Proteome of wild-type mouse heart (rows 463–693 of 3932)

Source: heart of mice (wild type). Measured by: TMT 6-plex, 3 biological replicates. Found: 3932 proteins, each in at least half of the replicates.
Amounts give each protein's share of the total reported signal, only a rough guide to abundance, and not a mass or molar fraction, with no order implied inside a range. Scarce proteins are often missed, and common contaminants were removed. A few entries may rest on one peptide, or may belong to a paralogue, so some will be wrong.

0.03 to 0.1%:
  Abcd3
  Abce1
  Acaa1a
  Acad11
  Acad8
  Acot2
  Acsf2
  Actn1
  Acyp2
  Adssl1
  Afg1l
  Ahcy
  Ahsg
  Aimp1
  Akr1a1
  Aldh7a1
  Ank2
  Anp32a
  Apobec2
  Apoo
  Art3
  Asrgl1
  Atad1
  Atic
  Atp5f1d
  Atp5mk
  Atpaf1
  Bpnt1
  Bsg
  Bzw2
  Ca2
  Cap1
  Cap2
  Capza2
  Cast
  Cavin2
  Cbr1
  Ccdc141
  Cdh13
  Cdh2
  Cfh
  Clu
  Cluh
  Col1a1
  Cops2
  Coq10a
  Coq5
  Coq7
  Cox7c
  Ctsb
  Dag1
  Dars1
  Dctn1
  Ddx1
  Ddx5
  Dnaja2
  Dnaja3
  Dnaja4
  Dnajc19
  Dsg2
  Dst
  Dtna
  Dync1li1
  Dysf
  Eef1b
  Eif2s3x
  Eif3a
  Eif4g1
  Eml1
  Eml2
  Ethe1
  Ezr
  Fam136a
  Fam162a
  Fhl1
  Fis1
  Fn1
  Gbe1
  Gcdh
  Gja1
  Gk
  Glrx3
  Gm10020
  Gpd1l
  Grhpr
  Gsn
  Gspt1
  Gsta4
  Gstz1
  Hdhd2
  Hdlbp
  Hint1
  Hint2
  Hnrnpab
  Hnrnpk
  Hsd17b8
  Hspa4l
  Hspb6
  Hspb8
  Iars1
  Jph2
  Kif5b
  Lgals1
  Lmnb1
  Lpl
  Lum
  Lypla1
  Map4
  Mapt
  Matr3
  Mecr
  Mfn1
  Mlycd
  Mpc1
  Mrpl11
  Mrpl12
  Mrpl15
  Msra
  Mtarc2
  Mtatp8
  Mtch2
  Mthfd1
  Mtx2
  Mvp
  Myl7
  Myo18a
  Naxd
  Naxe
  Nceh1
  Ndufa11
  Ndufb6
  Ndufb7
  Ndufb8
  Ndufc2
  Ndufs6
  Nfs1
  Nit2
  Npm1
  Ola1
  Orm1
  Osbp
  Oxnad1
  Pafah1b1
  Paics
  Palld
  Pcmt1
  Pdk2
  Pdk4
  Pdlim5
  Pfkl
  Pgam1
  Pgm5
  Pmpca
  Pnpt1
  Por
  Ppa1
  Ppib
  Ppid
  Ppp1r12b
  Ppp1r3a
  Prep
  Prkar1a
  Prosc
  Prxl2b
  Psma1
  Psma4
  Psma6
  Psma7
  Psmc1
  Psmc2
  Psmc4
  Psmc6
  Psmd11
  Psme1
  Ptpn11
  Pura
  Qdpr
  Rac1
  Rars1
  Rpl10
  Rpl10a
  Rpl12
  Rpl17
  Rpl21
  Rpl23a-ps3
  Rpl27
  Rpl3
  Rpl30
  Rpl3l
  Rplp0
  Rplp2
  Rps10
  Rps15a
  Rps6
  Rps8
  Rpsa
  Rsu1
  Rtn4ip1
  S100a1
  Sccpdh
  Sdr39u1
  Serbp1
  Serpinb6b
  Sgcb
  Sgcd
  Slc16a1
  Smpx
  Snta1
  Sod1
  Sqor
  St13
  Strap
  Svil
  Synpo2l
  Taco1
  Tagln
  Tpp2
  Tst
  Txnrd2
  Ube2l3
  Ube2n
  Upf1
  Usp5
  Vapa
  Vapb
  Vps35
  Xdh
  Xirp1
  Yars
  Ywhag
  Ywhaz